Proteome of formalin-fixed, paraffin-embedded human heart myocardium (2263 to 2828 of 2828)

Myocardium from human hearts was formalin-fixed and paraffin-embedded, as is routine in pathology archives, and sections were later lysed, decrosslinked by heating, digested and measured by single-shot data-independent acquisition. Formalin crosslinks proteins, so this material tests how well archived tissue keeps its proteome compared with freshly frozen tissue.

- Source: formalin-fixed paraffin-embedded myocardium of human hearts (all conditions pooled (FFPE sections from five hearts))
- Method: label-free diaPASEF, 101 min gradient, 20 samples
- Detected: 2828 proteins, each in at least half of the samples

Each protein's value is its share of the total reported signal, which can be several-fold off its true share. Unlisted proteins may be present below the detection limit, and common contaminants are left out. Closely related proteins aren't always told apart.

- YARS1 [20 ppm]
- TIMM29 [20 ppm]
- ABHD16A [20 ppm]
- DCAF7 [20 ppm]
- TRIM32 [20 ppm]
- STYXL2 [20 ppm]
- TMEM70 [20 ppm]
- AP1B1 [20 ppm]
- RIC8A [20 ppm]
- PAFAH1B3 [20 ppm]
- MTMR9 [20 ppm]
- CPNE5 [20 ppm]
- DYNC1LI2 [20 ppm]
- EGFLAM [20 ppm]
- UBQLN2 [20 ppm]
- CYRIB [20 ppm]
- FAM98A [19 ppm]
- RILP [19 ppm]
- NUCKS1 [19 ppm]
- ENG [19 ppm]
- RABL6 [19 ppm]
- VPS13C [19 ppm]
- RANBP1 [19 ppm]
- TUBGCP3 [19 ppm]
- PPFIBP1 [19 ppm]
- MRPL20 [19 ppm]
- NUCB2 [19 ppm]
- HMGCS2 [19 ppm]
- BCL2L1 [19 ppm]
- VPS37A [19 ppm]
- GBF1 [19 ppm]
- OGT [19 ppm]
- ECPAS [19 ppm]
- TARS2 [19 ppm]
- GGH [19 ppm]
- UCHL5 [19 ppm]
- CDK18 [19 ppm]
- RAB6B [19 ppm]
- CCDC51 [19 ppm]
- PON1 [19 ppm]
- COX15 [19 ppm]
- CPOX [19 ppm]
- MRPL9 [19 ppm]
- STAT5B/STAT5A [19 ppm]
- C6 [19 ppm]
- ELMOD2 [19 ppm]
- HK2 [19 ppm]
- HMOX1 [19 ppm]
- PNPLA6 [19 ppm]
- NSUN2 [19 ppm]
- DCAKD [19 ppm]
- BLMH [19 ppm]
- MARCKS [18 ppm]
- NOP58 [18 ppm]
- PRPF19 [18 ppm]
- ITGAV [18 ppm]
- LAMTOR1 [18 ppm]
- ATP6V0A1 [18 ppm]
- SRSF9 [18 ppm]
- COLGALT1 [18 ppm]
- FSD2 [18 ppm]
- TIMP3 [18 ppm]
- DLG1 [18 ppm]
- ADH4 [18 ppm]
- SWAP70 [18 ppm]
- DPM1 [18 ppm]
- ABCF1 [18 ppm]
- RNF123 [18 ppm]
- MAGED2 [18 ppm]
- SERPINA4 [18 ppm]
- PDGFRB [18 ppm]
- CD5L [18 ppm]
- MRPL28 [18 ppm]
- IGHV5-51 [18 ppm]
- ITGB1BP2 [18 ppm]
- HPD [18 ppm]
- DCPS [18 ppm]
- MRS2 [18 ppm]
- DCTPP1 [18 ppm]
- KLKB1 [18 ppm]
- PRCP [18 ppm]
- WDR37 [18 ppm]
- C2 [18 ppm]
- AKR1C2 [18 ppm]
- NECTIN2 [18 ppm]
- MRPL2 [18 ppm]
- DNAJC3 [18 ppm]
- PREB [18 ppm]
- CPN1 [18 ppm]
- PDLIM7 [18 ppm]
- LSM8 [18 ppm]
- PVR [18 ppm]
- GNAI3 [18 ppm]
- TMT1A [18 ppm]
- CSNK2B [17 ppm]
- EXOC5 [17 ppm]
- ACSL4 [17 ppm]
- SEPTIN10 [17 ppm]
- RWDD4 [17 ppm]
- PAK2 [17 ppm]
- FARS2 [17 ppm]
- CCDC47 [17 ppm]
- ABLIM3 [17 ppm]
- LACTB2 [17 ppm]
- FAF1 [17 ppm]
- ITIH5 [17 ppm]
- MSI2 [17 ppm]
- STX12 [17 ppm]
- SEMA3C [17 ppm]
- ENPP4 [17 ppm]
- MTHFR [17 ppm]
- INSR [17 ppm]
- ADI1 [17 ppm]
- ABCF3 [17 ppm]
- RBM14 [17 ppm]
- CUL3 [17 ppm]
- BOLA2 [17 ppm]
- CMAS [17 ppm]
- UROD [17 ppm]
- CUL1 [17 ppm]
- CSK [17 ppm]
- PLXNB2 [17 ppm]
- GCAT [17 ppm]
- PTPRM [17 ppm]
- HMBS [17 ppm]
- TTC1 [17 ppm]
- SETD7 [17 ppm]
- PIR [17 ppm]
- NIBAN2 [17 ppm]
- THY1 [16 ppm]
- AARS2 [16 ppm]
- PACS1 [16 ppm]
- SNRNP200 [16 ppm]
- DPP7 [16 ppm]
- PRNP [16 ppm]
- DNAJC13 [16 ppm]
- PHYKPL [16 ppm]
- ACOX3 [16 ppm]
- USP15 [16 ppm]
- UBE4A [16 ppm]
- TRIM63 [16 ppm]
- TRIM54 [16 ppm]
- MYO1B [16 ppm]
- COL8A2 [16 ppm]
- NT5C2 [16 ppm]
- PRKG1 [16 ppm]
- AFG1L [16 ppm]
- FYCO1 [16 ppm]
- LRRC14B [16 ppm]
- RNF14 [16 ppm]
- CCDC22 [16 ppm]
- PON2 [16 ppm]
- SNRPF [16 ppm]
- FAM120A [16 ppm]
- INPP4B [16 ppm]
- CYFIP1 [16 ppm]
- PFDN5 [16 ppm]
- SYNE1 [16 ppm]
- NUP43 [16 ppm]
- TTC19 [16 ppm]
- WASHC5 [15 ppm]
- ACTR1B [15 ppm]
- SCLY [15 ppm]
- AP3B1 [15 ppm]
- IGF2BP2 [15 ppm]
- TBCD [15 ppm]
- SPHKAP [15 ppm]
- CLASP1 [15 ppm]
- C11orf54 [15 ppm]
- CNN3 [15 ppm]
- OAT [15 ppm]
- OSGEP [15 ppm]
- USP7 [15 ppm]
- LYPLA2 [15 ppm]
- OSBP [15 ppm]
- MSRB3 [15 ppm]
- HBS1L [15 ppm]
- IGHV2-5 [15 ppm]
- ACAT2 [15 ppm]
- UBXN6 [15 ppm]
- KPNA4 [15 ppm]
- PLOD3 [15 ppm]
- SPCS2 [15 ppm]
- PIP4K2A [15 ppm]
- SCP2 [15 ppm]
- TRA2A [15 ppm]
- RALA [15 ppm]
- MGP [15 ppm]
- IGFALS [15 ppm]
- RAB1B [15 ppm]
- STEAP4 [15 ppm]
- WDFY1 [15 ppm]
- FASTKD1 [15 ppm]
- FASTKD2 [15 ppm]
- L3HYPDH [14 ppm]
- TGFB1I1 [14 ppm]
- HSPA4L [14 ppm]
- CBX3 [14 ppm]
- SNRPB2 [14 ppm]
- GMPPA [14 ppm]
- PHLDB1 [14 ppm]
- PTK2 [14 ppm]
- PHKG1 [14 ppm]
- SDHAF2 [14 ppm]
- EPS15 [14 ppm]
- ACTR10 [14 ppm]
- PARS2 [14 ppm]
- METTL26 [14 ppm]
- UACA [14 ppm]
- GAPVD1 [14 ppm]
- APOC3 [14 ppm]
- ACOX2 [14 ppm]
- FAM234A [14 ppm]
- KLC2 [14 ppm]
- SMARCC2/SMARCC1 [14 ppm]
- CTSS [14 ppm]
- SMARCA5 [14 ppm]
- NADSYN1 [14 ppm]
- OSTF1 [14 ppm]
- HSPH1 [14 ppm]
- F12 [14 ppm]
- ADD2 [14 ppm]
- PLEKHA5 [14 ppm]
- WASHC4 [14 ppm]
- WARS2 [14 ppm]
- CD109 [13 ppm]
- VPS35L [13 ppm]
- TRIM25 [13 ppm]
- PPTC7 [13 ppm]
- ACACA [13 ppm]
- DNASE2 [13 ppm]
- DAPK3 [13 ppm]
- CUL2 [13 ppm]
- ZMPSTE24 [13 ppm]
- LANCL2 [13 ppm]
- HACD3 [13 ppm]
- DIP2C [13 ppm]
- PBDC1 [13 ppm]
- ACIN1 [13 ppm]
- HLA-DRA [13 ppm]
- MOCS2 [13 ppm]
- RHOT2 [13 ppm]
- BTF3L4 [13 ppm]
- PLXDC2 [13 ppm]
- UBA5 [13 ppm]
- EMC3 [13 ppm]
- DIAPH1 [13 ppm]
- PLIN3 [13 ppm]
- VTI1B [13 ppm]
- SYNC [13 ppm]
- CTPS1 [13 ppm]
- IGSF8 [13 ppm]
- RAB12 [13 ppm]
- ADCY5 [13 ppm]
- TKFC [13 ppm]
- OXSM [13 ppm]
- HNRNPAB [13 ppm]
- VSIG4 [13 ppm]
- DHRS7B [13 ppm]
- LRBA [13 ppm]
- PAXX [13 ppm]
- ZNF207 [13 ppm]
- NT5DC1 [13 ppm]
- PLEKHA2 [13 ppm]
- NUBP1 [13 ppm]
- TBC1D4 [13 ppm]
- ITIH3 [13 ppm]
- GORASP2 [13 ppm]
- MAPT [13 ppm]
- SEH1L [13 ppm]
- CD14 [12 ppm]
- THTPA [12 ppm]
- GIMAP4 [12 ppm]
- MATN2 [12 ppm]
- ANPEP [12 ppm]
- ATXN10 [12 ppm]
- GADD45GIP1 [12 ppm]
- GNAQ [12 ppm]
- MTPAP [12 ppm]
- PURB [12 ppm]
- SDF2L1 [12 ppm]
- ARHGAP17 [12 ppm]
- ABCD1 [12 ppm]
- MAP1S [12 ppm]
- MIEF2 [12 ppm]
- POF1B [12 ppm]
- GTPBP1 [12 ppm]
- ABR [12 ppm]
- BIN1 [12 ppm]
- TIMP1 [12 ppm]
- NDUFAF1 [12 ppm]
- RETSAT [12 ppm]
- DCAF8 [12 ppm]
- SERPINA5 [12 ppm]
- C4B [12 ppm]
- UBE2H [12 ppm]
- ARIH2 [12 ppm]
- GAS6 [12 ppm]
- PSMB10 [12 ppm]
- PAM [12 ppm]
- B3GLCT [12 ppm]
- MRPS11 [12 ppm]
- CPB2 [12 ppm]
- ANKFY1 [12 ppm]
- CKAP5 [12 ppm]
- TPPP [12 ppm]
- AASDHPPT [12 ppm]
- VPS45 [12 ppm]
- MMP2 [12 ppm]
- ITGA5 [12 ppm]
- PLEKHA7 [12 ppm]
- VPS18 [12 ppm]
- FRY [11 ppm]
- ARFGEF2 [11 ppm]
- MTR [11 ppm]
- PITPNB [11 ppm]
- VPS13A [11 ppm]
- RAP2B [11 ppm]
- PELO [11 ppm]
- GUCY1B1 [11 ppm]
- ADAMTS4 [11 ppm]
- HBM [11 ppm]
- SARNP [11 ppm]
- LPCAT3 [11 ppm]
- TNS2 [11 ppm]
- APPL2 [11 ppm]
- HAAO [11 ppm]
- ICAM1 [11 ppm]
- NCKIPSD [11 ppm]
- PIGK [11 ppm]
- DST [11 ppm]
- PTPN1 [11 ppm]
- ARHGEF6 [11 ppm]
- HMGN1 [11 ppm]
- CCDC6 [11 ppm]
- BTF3 [11 ppm]
- MYOT [11 ppm]
- SORT1 [11 ppm]
- HERC4 [11 ppm]
- WASF2 [11 ppm]
- ADAMTSL5 [11 ppm]
- RMND1 [11 ppm]
- NT5E [11 ppm]
- AS3MT [10 ppm]
- CNOT1 [10 ppm]
- PLCXD3 [10 ppm]
- OPTN [10 ppm]
- MYO1D [10 ppm]
- ATL3 [10 ppm]
- TM9SF3 [10 ppm]
- ABI1 [10 ppm]
- KBTBD11 [10 ppm]
- MCFD2 [10 ppm]
- PCOLCE [10 ppm]
- STXBP3 [10 ppm]
- LRRC40 [10 ppm]
- ATG9A [10 ppm]
- TUBG1 [10 ppm]
- ARVCF [10 ppm]
- DPYSL4 [10 ppm]
- MARS2 [10 ppm]
- MAP2K1 [10 ppm]
- SNU13 [10 ppm]
- MMAA [9.9 ppm]
- MTHFD2L [9.9 ppm]
- RPRD1B [9.9 ppm]
- ACAD10 [9.9 ppm]
- NAA25 [9.9 ppm]
- NUP205 [9.8 ppm]
- CIAO1 [9.8 ppm]
- PERM1 [9.7 ppm]
- ISCA1 [9.6 ppm]
- FBXO7 [9.6 ppm]
- FRYL [9.6 ppm]
- ATP6V1H [9.6 ppm]
- MMS19 [9.6 ppm]
- TNFAIP2 [9.6 ppm]
- EOGT [9.6 ppm]
- OTULIN [9.5 ppm]
- EXOC4 [9.5 ppm]
- MAVS [9.5 ppm]
- NUDT9 [9.5 ppm]
- DAZAP1 [9.4 ppm]
- VPS16 [9.4 ppm]
- COMP [9.4 ppm]
- NLN [9.4 ppm]
- CDC42BPB [9.3 ppm]
- ENPEP [9.3 ppm]
- PPID [9.3 ppm]
- S100A12 [9.3 ppm]
- PLCL1 [9.2 ppm]
- MTDH [9.2 ppm]
- SLC16A7 [9.1 ppm]
- RPTOR [9.1 ppm]
- FLAD1 [9.1 ppm]
- PSME3 [9 ppm]
- GFPT1 [9 ppm]
- CC2D1A [9 ppm]
- SKIC3 [9 ppm]
- NAAA [9 ppm]
- RABEP1 [8.9 ppm]
- SEC13 [8.9 ppm]
- RANBP2 [8.9 ppm]
- SCPEP1 [8.9 ppm]
- CTNND2 [8.9 ppm]
- PKLR [8.8 ppm]
- CFI [8.8 ppm]
- COMMD9 [8.7 ppm]
- GNA13 [8.7 ppm]
- TEX264 [8.7 ppm]
- USP47 [8.7 ppm]
- RABGGTB [8.6 ppm]
- DEK [8.6 ppm]
- GOLGA2 [8.6 ppm]
- IFI16 [8.6 ppm]
- SLC3A2 [8.6 ppm]
- MAP7D1 [8.6 ppm]
- SEPTIN8 [8.6 ppm]
- MPP1 [8.6 ppm]
- TOMM20 [8.5 ppm]
- CAD [8.4 ppm]
- NBAS [8.4 ppm]
- SCAMP3 [8.4 ppm]
- TECR [8.4 ppm]
- MTFMT [8.3 ppm]
- SSRP1 [8.3 ppm]
- PIP4K2C [8.3 ppm]
- ARIH1 [8.3 ppm]
- PRPH [8.3 ppm]
- UBR3 [8.1 ppm]
- OTC [8.1 ppm]
- DNAJB5 [8.1 ppm]
- ABCA8 [8 ppm]
- AOX1 [8 ppm]
- SHMT1 [8 ppm]
- LUC7L3 [8 ppm]
- ALDH16A1 [7.9 ppm]
- SF3B6 [7.9 ppm]
- ERC1 [7.9 ppm]
- YOD1 [7.9 ppm]
- API5 [7.8 ppm]
- CFD [7.8 ppm]
- SRXN1 [7.8 ppm]
- DBNL [7.7 ppm]
- SH3GL1 [7.7 ppm]
- ENSA [7.6 ppm]
- GUF1 [7.6 ppm]
- RNASE4 [7.6 ppm]
- FTO [7.6 ppm]
- SETD3 [7.6 ppm]
- PRPF40A [7.5 ppm]
- MBOAT7 [7.5 ppm]
- CCDC124 [7.5 ppm]
- NSDHL [7.4 ppm]
- CDK4 [7.4 ppm]
- SLC25A13 [7.4 ppm]
- DHX36 [7.3 ppm]
- ITGAM [7.2 ppm]
- GDPGP1 [7.2 ppm]
- DKK3 [7.2 ppm]
- PARVB [7.2 ppm]
- CMA1 [7.2 ppm]
- LUC7L2 [7.1 ppm]
- IGBP1 [7.1 ppm]
- CARD19 [7.1 ppm]
- DIP2B [7.1 ppm]
- DCTN4 [7 ppm]
- ANGPTL2 [7 ppm]
- C17orf58 [6.8 ppm]
- HLA-C [6.8 ppm]
- CYFIP2 [6.8 ppm]
- PTPMT1 [6.7 ppm]
- MRC2 [6.7 ppm]
- HAPLN1 [6.7 ppm]
- SELENOO [6.6 ppm]
- LTBP1 [6.6 ppm]
- SQSTM1 [6.6 ppm]
- NDUFAF2 [6.6 ppm]
- KYAT3 [6.6 ppm]
- ALPK3 [6.5 ppm]
- INF2 [6.5 ppm]
- SMARCA4 [6.5 ppm]
- GFM2 [6.5 ppm]
- ZW10 [6.5 ppm]
- FCN3 [6.4 ppm]
- EPX [6.4 ppm]
- PHKA1 [6.4 ppm]
- NOP56 [6.4 ppm]
- SLC27A4 [6.4 ppm]
- ROCK1 [6.3 ppm]
- SNX27 [6.3 ppm]
- SEC24B [6.2 ppm]
- UBE3C [6.2 ppm]
- ZER1 [6.1 ppm]
- SNX4 [6.1 ppm]
- OAS3 [6.1 ppm]
- WDR26 [6 ppm]
- RCN3 [6 ppm]
- VPS51 [5.9 ppm]
- MAP1A [5.9 ppm]
- GOLGA4 [5.8 ppm]
- AFM [5.8 ppm]
- EIF2AK2 [5.8 ppm]
- PRORP [5.8 ppm]
- GNPAT [5.8 ppm]
- UAP1L1 [5.7 ppm]
- DBN1 [5.7 ppm]
- PPP2R5E [5.6 ppm]
- GPLD1 [5.6 ppm]
- RCC1 [5.6 ppm]
- SUSD2 [5.5 ppm]
- SF3A3 [5.5 ppm]
- RCN2 [5.4 ppm]
- COMMD3 [5.3 ppm]
- HYPK [5.3 ppm]
- CLEC3B [5.2 ppm]
- XPOT [5.2 ppm]
- TNPO3 [5.2 ppm]
- P3H1 [5.1 ppm]
- PRKCA [5 ppm]
- IGKV1-39/IGKV1D-39 [5 ppm]
- PHLDB2 [5 ppm]
- FBP1 [5 ppm]
- POMGNT2 [5 ppm]
- FCGBP [5 ppm]
- ABLIM2 [4.8 ppm]
- AFDN [4.8 ppm]
- LMOD1 [4.8 ppm]
- VPS26C [4.7 ppm]
- DRG1 [4.7 ppm]
- MOCS1 [4.7 ppm]
- KIF21A [4.7 ppm]
- RILPL1 [4.6 ppm]
- VPS13D [4.4 ppm]
- CHID1 [4.3 ppm]
- OGDHL [4.3 ppm]
- AGXT [4.3 ppm]
- PYCARD [4.2 ppm]
- EXOC3 [4.1 ppm]
- MBLAC2 [4 ppm]
- AP3D1 [4 ppm]
- BRCC3 [4 ppm]
- HK3 [3.9 ppm]
- MARCKSL1 [3.9 ppm]
- MCAT [3.9 ppm]
- EXOC8 [3.7 ppm]
- MRPL30 [3.6 ppm]
- TBC1D13 [3.5 ppm]
- STX16 [3.5 ppm]
- GOSR2 [3.5 ppm]
- TRIP12 [3.4 ppm]
- NQO1 [3.4 ppm]
- SYNE3 [3.3 ppm]
- ADRM1 [3.2 ppm]
- SRSF4 [3.1 ppm]
- EIF2B4 [2.9 ppm]
- CSNK1E/CSNK1D [2.8 ppm]
- INPPL1 [2.8 ppm]
- NDEL1 [2.8 ppm]
- TMEM33 [2.4 ppm]
- SDSL [2.4 ppm]
- RSL1D1 [2.3 ppm]
- HTRA1 [1.9 ppm]
- KIDINS220 [1.9 ppm]
- HLA-F [1.7 ppm]
- DNAJC10 [1.6 ppm]